## PPFIBP1-ALK, Tyrosine-protein kinase receptor in Homo sapiens

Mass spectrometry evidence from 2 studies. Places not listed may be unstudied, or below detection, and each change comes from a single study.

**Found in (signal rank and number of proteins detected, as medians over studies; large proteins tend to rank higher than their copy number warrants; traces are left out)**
KCNR cells: #4800 of 8700 (1 study)
Mast97 cells: #5700 of 8700 (1 study)
MAST109 cells: #6000 of 8700 (1 study)

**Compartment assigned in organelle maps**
plasma membrane: HEK293 cells